Title: trpA (Tryptophan synthase alpha chain) in Escherichia coli

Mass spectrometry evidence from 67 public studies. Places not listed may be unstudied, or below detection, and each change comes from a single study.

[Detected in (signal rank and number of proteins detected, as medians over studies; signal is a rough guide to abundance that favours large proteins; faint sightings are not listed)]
- adhered cells: no. 180 of 1000 (1 study)
- cultured cells: no. 510 of 1700 (55 studies, middle half 260 to 820)
- biofilm: no. 710 of 2100 (2 studies, 660 to 760)
- cultured cells (Escherichia coli with Escherichia phage hildybeyeler): no. 850 of 2400 (1 study)
- cultured cells (Escherichia coli with Piromyces finnis): no. 830 of 1600 (1 study)
- cultured cells (Escherichia coli with Escherichia virus T7): no. 1200 of 2700 (1 study)
- biofilm (Proteus mirabilis with Escherichia coli): no. 2300 of 5300 (1 study)
- biofilm (Proteus mirabilis with Escherichia coli with Enterococcus faecalis): no. 2600 of 5700 (1 study)

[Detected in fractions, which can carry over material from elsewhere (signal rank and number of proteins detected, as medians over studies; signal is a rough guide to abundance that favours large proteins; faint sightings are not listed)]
- culture medium (Escherichia phage lambda with Escherichia coli): no. 160 of 1500 (1 study)
- cultured cells, soluble fraction: no. 260 of 2100 (1 study)
- cultured cells, protein aggregates: no. 300 of 2400 (1 study)
- cultured cells, soluble high molecular weight fraction: no. 280 of 1800 (1 study)
- cultured cells, insoluble fraction: no. 420 of 2100 (1 study)

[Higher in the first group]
- dnaKJ and lon deletion vs wild type [Escherichia coli MG1655 cells grown in LB]: 2.1× (n=2)
- periplasmic hGH production (PhoA signal peptide) vs empty vector [Escherichia coli W3110 Δrha cells carrying a rhamnose-inducible expression vector, grown in LB]: 1.7× (n=3)
- carbon starvation (4 h in M9 salts without carbon) vs exponential growth in LB [Escherichia coli K-12 cultures grown in LB]: 3.2× (n=2)
- early stationary phase vs exponential phase [Escherichia coli K-12 DH5α cells grown in M9LB medium]: 2.2× (n=3)
- early stationary phase vs exponential phase [OOPS interphase (protein-RNA adducts) from UV-cross-linked Escherichia coli K-12 DH5α cells grown in M9LB medium]: 2.1× (n=3)
- hfq deletion vs wild type [Escherichia coli K-12 MG1655 cells grown in Gutnick minimal medium and nitrogen-starved for 24 h]: 2× (n=3)
- 0.45 mM glyphosate from start (chronic) vs vehicle control [Escherichia coli K-12 MG1655 cultures in minimal medium]: 1.8× (n=3)
- 0.95 mM glyphosate from start (chronic) vs vehicle control [Escherichia coli K-12 MG1655 cultures in minimal medium]: 6.8× (n=3)
- 0.95 mM glyphosate added at 4 h (acute) vs vehicle control [Escherichia coli K-12 MG1655 cultures in minimal medium]: 2.6× (n=3)
- evolved K4Me1 vs K4e parental strain, during mevalonate production [engineered formatotrophic Escherichia coli K4 strains carrying the mevalonate pathway plasmid]: 1.5× (n=4)
- glucose plus casamino acids vs glucose only, wild type [Escherichia coli BW25113 cells grown in M9 minimal medium]: 3.1× (n=3)
- glucose plus casamino acids vs glucose only, argR deletion [Escherichia coli BW25113 cells grown in M9 minimal medium]: 2.8× (n=3)
- glucose plus casamino acids vs glucose only, strain LY177 [Escherichia coli cells grown in M9 minimal medium]: 2.1× (n=3)
- EPEC-0 infection (2 h) vs uninfected [human SNU-C5 colorectal cancer cells]: 11× (n=2)
- EPEC-1 infection (2 h) vs uninfected [human SNU-C5 colorectal cancer cells]: 59× (n=2)
- EPEC-2 infection (2 h) vs uninfected [human SNU-C5 colorectal cancer cells]: 39× (n=2)
- EPEC-1 TirAA infection (2 h) vs uninfected [human SNU-C5 colorectal cancer cells]: 87× (n=2)

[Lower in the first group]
- 90 min outgrowth vs stationary phase (0 min) [Escherichia coli K-12 cells growing in LB]: 1.9× (n=2)
- exponential phase vs lag phase [Escherichia coli K-12 DH5α cells grown in M9LB medium]: 1.6× (n=3)
- exponential phase vs lag phase [OOPS interphase (protein-RNA adducts) from UV-cross-linked Escherichia coli K-12 DH5α cells grown in M9LB medium]: 1.9× (n=3)
- nitroxoline-resistant mutant M1 vs wild type [Escherichia coli ATCC 25922 grown to early stationary phase in Mueller-Hinton broth]: 3× (n=4)
- nitroxoline-resistant mutant M7 vs wild type [Escherichia coli ATCC 25922 grown to early stationary phase in Mueller-Hinton broth]: 4.4× (n=4)
- nitroxoline-resistant mutant M10 vs wild type [Escherichia coli ATCC 25922 grown to early stationary phase in Mueller-Hinton broth]: 6.2× (n=4)
- lon E240K suppressor vs rnpA49 parent, both at 30 C [Escherichia coli K-12 MG1655 cultures]: 1.3× (n=2)
- lon E240K suppressor vs rnpA49 parent, both at 40 C [Escherichia coli K-12 MG1655 cultures]: 1.4× (n=2)
- 5x rnpA49 amplification vs rnpA49 parent, both at 40 C [Escherichia coli K-12 MG1655 cultures]: 1.3× (n=2)
- corramycin (0.125x MIC) vs DMSO [Escherichia coli ATCC 25922 cells grown in LB to early stationary phase]: 1.6× (n=4)
- 0.05 mM IPTG vs no IPTG, phaB plasmid [engineered E. coli strain MX203 cultures]: 1.7× (n=3)
- 0.5 mM IPTG vs no IPTG, phaB plasmid [engineered E. coli strain MX203 cultures]: 2.8× (n=3)

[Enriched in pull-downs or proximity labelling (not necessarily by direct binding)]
- DXPS-ABP 1 adduct pull-down vs biotin control [pull-downs from Escherichia coli MG1655 lysate with immobilized DXPS-ABP 1 adducts]: 2.1× (n=3, technical repeats)